**Anionic metabolites in blood plasma of adults without type 2 diabetes (negative-mode LC-MS)**

Blood plasma was collected in EDTA tubes from adults in Senegal without type 2 diabetes, the control group of a study comparing them with people who have the disease. Metabolites were extracted with cold methanol, acetonitrile and water and measured by reversed-phase liquid chromatography–mass spectrometry in negative ion mode. This mode captures free fatty acids, organic acids, sugars and nucleotides, and intensities depend on ionization efficiency as well as amount.

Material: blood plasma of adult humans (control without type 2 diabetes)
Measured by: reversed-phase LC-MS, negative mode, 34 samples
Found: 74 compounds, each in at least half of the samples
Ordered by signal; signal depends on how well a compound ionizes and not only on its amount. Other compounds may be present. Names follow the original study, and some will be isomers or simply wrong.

FA 18:1
Palmitic acid
FA 18:2
Lactic acid
Uric acid
Citric acid
Stearic acid
Glucose
FA 16:1
Myristic acid
Docosahexaenoic acid
Lauric acid
FA 18:3
Acetoacetic acid
Capric acid
FA 20:4
Pyruvic acid
3-Hydroxybutyric acid
Rhamnose
EPA
Docosapentaenoic acid
Caprylic acid
FA 14:1
Malic acid
Dihomo-gamma-linolenic acid
Succinic acid
Dehydroascorbic acid
Ribose
2-Oxoglutaric acid
Itaconic acid
Pyrophosphate
S1P
Glycodeoxycholic acid or Glycochenodeoxycholic acid
Pipecolic acid
2-Hydroxyglutaric acid
Cresol
Glucuronic acid
2-Phosphoglyceric acid or 3-Phosphoglyceric acid
Ascorbic acid
N-Acetylneuraminic acid
Prostaglandin E3 or Prostaglandin D3
Allochenodeoxycholic acid
Fumaric acid
Maltose or Sucrose
Phosphoethanolamine
Arabitol or Xylitol or Ribitol
Glycocholic acid
Pantothenol
2,3-Bisphosphoglyceric acid
ADP
AMP
Glycerophosphoethanolamine
Cholic acid
Glycerol 3-phosphate
Dodecanedioic acid
Taurochenodeoxycholic acid or Tauroursodeoxycholic acid
Prostaglandin A2 or Prostaglandin B2
HETE
Mercaptopyruvic acid
Prostaglandin G2
4-Pyridoxic acid
Inosine
Thiosulfate
Allantoin
Picolinic acid
S-Lactoylglutathione
2,3-Dinor-8-iso-prostaglandin F2alpha
ATP
Taurocholic acid
Phosphoenolpyruvic acid
Thiocysteine
Maltotriose
Pyridoxal
UMP

Free fatty acids lead the list, with oleic (FA 18:1), palmitic and linoleic (FA 18:2) acids highest, followed by lactate, uric acid and citrate. The ketone bodies acetoacetate and 3-hydroxybutyrate and several TCA cycle intermediates are also detected. Several conjugated bile acids appear at low levels.